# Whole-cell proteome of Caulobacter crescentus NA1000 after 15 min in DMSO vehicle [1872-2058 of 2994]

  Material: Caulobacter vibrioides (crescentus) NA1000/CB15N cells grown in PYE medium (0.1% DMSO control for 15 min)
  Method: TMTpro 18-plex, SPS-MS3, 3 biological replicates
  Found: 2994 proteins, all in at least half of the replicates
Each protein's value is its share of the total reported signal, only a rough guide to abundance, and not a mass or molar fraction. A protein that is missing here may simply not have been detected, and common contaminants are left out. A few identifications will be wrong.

CCNA_03277 (Glycosyltransferase) [A0A0H3CEG8]: 100 ppm; CCNA_00765 (Uncharacterized protein) [A0A0H3C5I4]: 100 ppm; CCNA_02423 (DUF2141 domain-containing protein) [A0A0H3CC23]: 100 ppm; CCNA_00554 (Methyltransferase) [A0A0H3C5R0]: 100 ppm; CCNA_03760 (PaaI-family thioesterase) [A0A0H3CE86]: 100 ppm; CCNA_02429 (Arsenate reductase) [A0A0H3CC27]: 100 ppm; CCNA_00157 (Glyoxalase family protein) [A0A0H3C5B2]: 100 ppm; divK (Response regulator receiver protein DivK) [A0A0H3C9D0]: 100 ppm; fliN (Flagellar motor switch protein FliN) [A0A0H3C514]: 100 ppm; CCNA_00538 (Methyl-accepting chemotaxis protein) [A0A0H3C5P6]: 100 ppm; bpt (Aspartate/glutamate leucyltransferase) [B8GVD8]: 100 ppm; CCNA_00661 (Transposase) [A0A0H3C6B3]: 100 ppm; CCNA_01394 (Type-4 uracil-DNA glycosylase) [A0A0H3C7U1]: 100 ppm; CCNA_02731 (Acetyltransferase) [A0A0H3CCY3]: 99 ppm; CCNA_01267 (NTF2 superfamily protein) [A0A0H3C7J4]: 99 ppm; CCNA_03540 (Conserved hypothetical membrane protein) [A0A0H3CCH9]: 99 ppm; sigT (RNA polymerase EcfG family sigma factor sigT) [A0A0H3CDS0]: 99 ppm; CCNA_03834 (protein O-GlcNAc transferase) [A0A0H3CG57]: 99 ppm; CCNA_03434 (Two-component response regulator) [A0A0H3CD95]: 99 ppm; anmK (Anhydro-N-acetylmuramic acid kinase) [A0A0H3C9H8]: 99 ppm; CCNA_03217 (TetR-family transcriptional regulator) [A0A0H3CBR6]: 98 ppm; vanR (Transcriptional regulator vanR) [A0A0H3C9V9]: 98 ppm; CCNA_00567 (Alpha-1,2-mannosidase) [A0A0H3C749]: 98 ppm.
CCNA_00419 (Fasciclin domain cell surface protein) [A0A0H3C6U7]: 98 ppm; CCNA_02967 (histidine kinase) [A0A0H3CBZ2]: 98 ppm; CCNA_03069 (Lumazine-bd-2 family protein) [A0A0H3CBB5]: 98 ppm; rcdA (Regulator of CtrA degradation RcdA) [A0A0H3CD07]: 98 ppm; CCNA_00057 (tRNA threonylcarbamoyl adenosine modification protein, YeaZ family) [A0A0H3C4D9]: 97 ppm; CCNA_03180 (Enoyl-CoA hydratase/isomerase) [A0A0H3CBM9]: 97 ppm; CCNA_01018 (D-galactose 1-dehydrogenase) [A0A0H3C753]: 97 ppm; CCNA_03063 (Uncharacterized protein) [A0A0H3CAN2]: 97 ppm; CCNA_03839 (Acylamino-acid-releasing enzyme) [A0A0H3CEH6]: 97 ppm; CCNA_01592 (SN-glycerol-3-phosphate transport ATP-binding protein) [A0A0H3C8C3]: 97 ppm; mviN (Probable lipid II flippase MurJ) [A0A0H3C4E4]: 97 ppm; CCNA_00563 (TVP38/TMEM64 family membrane protein) [A0A0H3C414]: 96 ppm; CCNA_03867 (DNA-directed DNA polymerase) [A0A0H3CCP5]: 96 ppm; cmk (Cytidylate kinase) [B8H6A7]: 96 ppm; CCNA_00260 (Glutathione S-transferase) [A0A0H3C456]: 96 ppm; CCNA_01151 (DeoR-family transcriptional regulator) [A0A0H3C5Q6]: 96 ppm; ftsB (FtsB-related septum formation initiator) [A0A0H3C891]: 96 ppm; CCNA_02985 (Methyltransferase) [A0A0H3CAG4]: 96 ppm; CCNA_03863 (Uncharacterized protein) [A0A0H3CE94]: 96 ppm; CCNA_01084 (Uncharacterized protein) [A0A0H3C8L3]: 96 ppm; CCNA_00458 (PTS system, N-acetylglucosamine-specific IIBC component) [A0A0H3C5G3]: 96 ppm; CCNA_00965 (DnaJ-family chaperone protein) [A0A0H3C526]: 96 ppm; CCNA_02557 (Acyl-CoA thioesterase II) [A0A0H3CCF3]: 96 ppm.
CCNA_02542 (DUF6265 domain-containing protein) [A0A0H3CAS7]: 96 ppm; CCNA_01230 (Arylsulfatase family protein) [A0A0H3C7G1]: 96 ppm; CCNA_03593 (Ferritin-like superfamily protein) [A0A0H3CDI1]: 96 ppm; CCNA_00914 (Acetyltransferase) [A0A0H3C5W8]: 95 ppm; CCNA_02260 (Conserved hypothetical membrane protein) [A0A0H3C9Y9]: 95 ppm; CCNA_01888 (IclR family HTH transcriptional regulator) [A0A0H3C8F4]: 95 ppm; CCNA_03215 (ARO8 family aminotransferase/HTH DNA-binding protein) [A0A0H3CE95]: 95 ppm; CCNA_00843 (Endo-beta-mannanase) [A0A0H3C6N2]: 95 ppm; CCNA_02603 (Phosphatidylserine decarboxylase) [A0A0H3CA72]: 95 ppm; lpxD (UDP-3-O-acylglucosamine N-acyltransferase) [B8GWR3]: 94 ppm; CCNA_03047 (Probable branched-chain-amino-acid aminotransferase) [A0A0H3CDT0]: 94 ppm; flbY (Flagellar basal-body protein FlbY) [A0A0H3CB43]: 94 ppm; CCNA_00067 (YciI-like protein) [A0A0H3C3P4]: 94 ppm; CCNA_01154 (Uncharacterized protein) [A0A0H3C7F4]: 94 ppm; CCNA_03710 (Nitrogen regulatory IIA protein) [A0A0H3CDT8]: 94 ppm; lpxA (Acyl-[acyl-carrier-protein]--UDP-N-acetylglucosamine O-acyltransferase) [B8GWR1]: 94 ppm; mraZ (Transcriptional regulator MraZ) [B8H0A3]: 93 ppm; glnA3 (Glutamine synthetase) [A0A0H3CCN7]: 93 ppm; CCNA_02193 (DUF1697 domain-containing protein) [A0A0H3C982]: 93 ppm; cydB (Cytochrome bd-type quinol oxidase, subunit 2 cydB) [A0A0H3C6L1]: 93 ppm; CCNA_02755 (HipB-family transcriptional regulator) [A0A0H3CBD7]: 93 ppm; CCNA_03862 (Thiamine monophosphate synthase TenI) [A0A0H3CDD5]: 93 ppm; flmF (FlmF) [A0A0H3CBV2]: 93 ppm.
cspD (Cold shock protein cspD) [A0A0H3C7D5]: 93 ppm; CCNA_01625 (Aminobenzoyl-glutamate utilization protein B) [A0A0H3C7W5]: 93 ppm; ubiX (Flavin prenyltransferase UbiX) [A0A0H3CD02]: 93 ppm; ribA (Multifunctional fusion protein) [A0A0H3C6U2]: 93 ppm; CCNA_02345 (Uncharacterized protein) [A0A0H3C9K9]: 92 ppm; CCNA_01533 (Uncharacterized protein) [A0A0H3C7L3]: 92 ppm; fixT (Hypoxia negative feedback regulator FixT) [A0A0H3C7T7]: 92 ppm; CCNA_02201 (Nucleoside 2-deoxyribosyltransferase) [A0A0H3CBF8]: 92 ppm; CCNA_01058 (Helix-turn-helix transcriptional regulator) [A0A0H3C777]: 92 ppm; CCNA_00728 (Uncharacterized protein) [A0A0H3C6F9]: 92 ppm; cspA (Cold shock protein CspA) [A0A0H3CB60]: 92 ppm; CCNA_02179 (Long-chain fatty acid transport protein) [A0A0H3CA13]: 91 ppm; CCNA_01227 (Alkanesulfonate monooxygenase) [A0A0H3C8Y1]: 91 ppm; CCNA_02650 (N-acetylmuramoyl-L-alanine amidase) [A0A0H3CAA9]: 91 ppm; CCNA_03072 (TetR-family transcriptional regulator) [A0A0H3CDV3]: 91 ppm; CCNA_00135 (Trypsin-like peptidase) [A0A0H3C3U5]: 91 ppm; CCNA_01801 (Uncharacterized protein) [A0A0H3CAC3]: 91 ppm; CCNA_03218 (Periplasmic multidrug efflux lipoprotein) [A0A0H3CCK1]: 91 ppm; CCNA_00557 (Endonuclease/exonuclease/phosphatase family protein) [A0A0H3C408]: 90 ppm; coxA (Cytochrome c oxidase subunit 1) [A0A0H3CDH9]: 90 ppm; hprK (Serine kinase/phosphatase HprK) [A0A0H3C5G7]: 90 ppm; CCNA_02638 (CLC voltage-gated chloride channel) [A0A0H3CCM1]: 90 ppm; CCNA_00774 (Ring hydroxylating diooxygenase) [A0A0H3C7S2]: 90 ppm.
popZ (Pole-organizing protein popZ) [A0A0H3C7Y4]: 90 ppm; CCNA_03603 (Beta-lactamase family protein) [A0A0H3CDJ1]: 90 ppm; acrB5 (Cation/multidrug efflux pump acrB5) [A0A0H3CCP7]: 90 ppm; CCNA_01695 (TonB-dependent outer membrane receptor) [A0A0H3C771]: 89 ppm; CCNA_01344 (Lipoprotein) [A0A0H3C7V0]: 89 ppm; CCNA_01553 (Undecaprenyl-phosphate beta-N-acetyl-D-fucosaminephosphotransferase) [A0A0H3C8D9]: 89 ppm; CCNA_00037 (Esterase lipase family protein) [A0A0H3C2K6]: 89 ppm; CCNA_01857 (AraC-family transcriptional regulator) [A0A0H3CAH0]: 89 ppm; CCNA_01022 (Tryptophan halogenase superfamily protein) [A0A0H3C6Y9]: 89 ppm; dinB (DNA polymerase IV) [A0A0H3CAY0]: 89 ppm; CCNA_01465 (Methyl-accepting chemotaxis protein) [A0A0H3C800]: 89 ppm; flbE (Flagellar assembly protein FlbE/FliH) [A0A0H3C883]: 89 ppm; fixH (Cation pump-linked membrane protein fixH) [A0A0H3C9G3]: 89 ppm; CCNA_03342 (Short-chain acyl-CoA hydrolase) [A0A0H3CC32]: 88 ppm; CCNA_01731 (Colicin V production protein CvpA) [A0A0H3CA62]: 88 ppm; CCNA_02257 (FliN family protein) [A0A0H3CBL7]: 88 ppm; CCNA_01717 (Uncharacterized protein) [A0A0H3C8N0]: 88 ppm; CCNA_01963 (DUF2155 domain-containing protein) [A0A0H3C7V3]: 88 ppm; CCNA_02589 (BolA-related transcriptional regulator) [A0A0H3CCI0]: 88 ppm; ccoQ (Cytochrome cbb3 oxidase, subunit ccoQ) [A0A0H3C7E7]: 88 ppm; trmD (tRNA (guanine-N(1)-)-methyltransferase) [A0A0H3C302]: 88 ppm; CCNA_03241 (Glutamate-1-semialdehyde 2,1-aminomutase) [A0A0H3CCT4]: 87 ppm; CCNA_03491 (Gluconate 5-dehydrogenase (Ga5DH)-related protein) [A0A0H3CF30]: 87 ppm.
CCNA_01571 (Arsenate reductase) [A0A0H3C8A8]: 87 ppm; CCNA_03763 (Deacetylase) [A0A0H3CD28]: 87 ppm; CCNA_01927 (Enoyl-CoA hydratase) [A0A0H3C7R8]: 87 ppm; CCNA_02565 (Uncharacterized protein) [A0A0H3CAU9]: 86 ppm; CCNA_01870 (NagC-family transcriptional regulator) [A0A0H3C8D7]: 86 ppm; CCNA_00207 (Succinyl-CoA:3-ketoacid-coenzyme A transferase subunit B) [A0A0H3C682]: 86 ppm; CCNA_02891 (Beta-galactosidase) [A0A0H3CBS5]: 86 ppm; hfsB (Polysaccharide autokinase-related protein hfsB) [A0A0H3CAV0]: 86 ppm; spmY (Cell development regulator SpmY) [A0A0H3C7R4]: 86 ppm; hfaB (Holdfast attachment protein hfaB) [A0A0H3C9T7]: 86 ppm; CCNA_02503 (Type IV secretory pathway, VirB9 channel protein) [A0A0H3CCA3]: 86 ppm; CCNA_02444 (N(4)-(Beta-N-acetylglucosaminyl)-L-asparaginase) [A0A0H3CAG6]: 85 ppm; nhaA (Na(+)/H(+) antiporter NhaA) [A0A0H3C5X8]: 85 ppm; CCNA_01225 (Glycerophosphotransferase-related protein) [A0A0H3C7F6]: 85 ppm; CCNA_01216 (Phosphohydrolase, Icc family) [A0A0H3C7L2]: 85 ppm; CCNA_00556 (Phospholipase D) [A0A0H3C739]: 85 ppm; queG (Epoxyqueuosine reductase) [A0A0H3CD15]: 85 ppm; CCNA_01193 (Amylosucrase SucB) [A0A0H3C6Q6]: 85 ppm; CCNA_01256 (DUF2891 domain-containing protein) [A0A0H3C6W9]: 85 ppm; CCNA_01486 (Fumarylacetoacetate (FAA) hydrolase family protein) [A0A0H3C821]: 85 ppm; lldD (L-lactate dehydrogenase) [B8H3Q5]: 85 ppm; CCNA_02362 (GAF domain-containing protein) [A0A0H3CA94]: 84 ppm; mopJ (PAS-family motility and cell cycle regulatory protein MopJ) [A0A0H3C6X2]: 84 ppm.
CCNA_00085 (Dienelactone hydrolase-related protein) [A0A0H3C4G2]: 84 ppm; CCNA_00782 (Aminobenzoyl-glutamate transport protein) [A0A0H3C6A0]: 84 ppm; CCNA_03357 (Uncharacterized protein) [A0A0H3CD23]: 84 ppm; CCNA_00121 (DUF4440 domain-containing protein) [A0A0H3C2T4]: 83 ppm; malK (Maltose/maltodextrin transport ATP-binding protein malK) [A0A0H3C9U1]: 83 ppm; shkA (histidine kinase) [A0A0H3C5A3]: 83 ppm; CCNA_02396 (GST / metaxin-like protein) [A0A0H3CAC5]: 83 ppm; CCNA_00102 (DUF1674 domain-containing protein) [A0A0H3C5Z3]: 83 ppm; CCNA_03327 (Uncharacterized protein) [A0A0H3CCU2]: 83 ppm; skgA (HTH-type transcriptional regulator SkgA) [B8H172]: 83 ppm; CCNA_00312 (Membrane spanning protein) [A0A0H3C508]: 83 ppm; CCNA_01974 (Anthranilate synthase component II/para-aminobenzoate synthase glutamine amidotransferase component II) [A0A0H3C7W3]: 83 ppm; CCNA_00780 (N-formylglutamate deformylase) [A0A0H3C4L3]: 83 ppm; CCNA_00751 (Conserved hypothetical membrane protein) [A0A0H3C6I9]: 83 ppm; CCNA_03003 (histidine kinase) [A0A0H3CB64]: 83 ppm; proB (Glutamate 5-kinase) [B8GYI6]: 82 ppm; CCNA_00838 (Alpha-glucosidase) [A0A0H3C6M8]: 82 ppm; CCNA_01498 (3-hydroxy-3-methylglutaryl CoA synthase) [A0A0H3C882]: 82 ppm; CCNA_02676 (Uncharacterized protein) [A0A0H3CAD5]: 82 ppm; CCNA_02465 (UDP-glucose 6-dehydrogenase) [A0A0H3C9U8]: 82 ppm; hfsD (Polysaccharide secretin protein hfsD) [A0A0H3C9A5]: 82 ppm; fdhD (Sulfur carrier protein FdhD) [A0A0H3C7T3]: 82 ppm; CCNA_02034 (Luciferase-like monooxygenase) [A0A0H3C8T7]: 82 ppm.
cpaD (Pilus assembly protein CpaD) [A0A0H3CB87]: 82 ppm; CCNA_03643 (Succinate dehydrogenase hydrophobic membrane anchor subunit) [A0A0H3CDM8]: 82 ppm; CCNA_02480 (NAD-dependent benzaldehyde dehydrogenase II) [A0A0H3C9W2]: 81 ppm; CCNA_01829 (SalR-family ligand-binding transcriptional regulator) [A0A0H3C973]: 81 ppm; CCNA_02896 (Tryptophan halogenase) [A0A0H3CBS9]: 81 ppm; CCNA_02904 (GntR-family transcriptional regulator) [A0A0H3CAZ4]: 81 ppm; CCNA_00827 (TonB-dependent receptor) [A0A0H3C7W6]: 81 ppm; CCNA_03387 (Aspartate racemase) [A0A0H3CBG5]: 81 ppm; CCNA_03244 (GntR-family transcriptional regulator) [A0A0H3CBW0]: 81 ppm; CCNA_00993 (Long-chain-fatty-acid--CoA ligase) [A0A0H3C678]: 81 ppm; CCNA_03292 (Long-chain-fatty-acid--CoA ligase) [A0A0H3CCX6]: 81 ppm; CCNA_00680 (2-hydroxychromene-2-carboxylate isomerase) [A0A0H3C7J7]: 80 ppm; CCNA_01568 (Kef-type K+ transport system) [A0A0H3C9S1]: 80 ppm; CCNA_01485 (Aldose 1-epimerase) [A0A0H3C7G5]: 80 ppm; CCNA_01020 (LacI-family transcriptional regulator) [A0A0H3C5A4]: 80 ppm; CCNA_03020 (Phosphatidylinositol-specific phospholipase C1-like protein) [A0A0H3CC17]: 80 ppm; CCNA_03877 (Protoporphyrinogen IX oxidase) [A0A0H3CCQ1]: 80 ppm; CCNA_00090 (UDP-glucose 4-epimerase) [A0A0H3C4G6]: 80 ppm; putR (Leucine-responsive regulatory family protein PutR) [A0A0H3C6G2]: 79 ppm; CCNA_02226 (Glyoxalase family protein) [A0A0H3CA53]: 79 ppm; CCNA_03481 (DNA integration/recombination/inversion protein) [A0A0H3CF19]: 79 ppm; CCNA_03692 (Xanthine and CO dehydrogenases maturation factor, XdhC/CoxF family) [A0A0H3CE19]: 79 ppm; sfsA (Sugar fermentation stimulation protein homolog) [B8H0Z4]: 79 ppm.
CCNA_00380 (Conserved hypothetical cytosolic protein) [A0A0H3C5R2]: 79 ppm; purN (Phosphoribosylglycinamide formyltransferase) [A0A0H3C8S7]: 79 ppm; CCNA_03532 (Conserved hypothetical membrane protein) [A0A0H3CDJ6]: 79 ppm.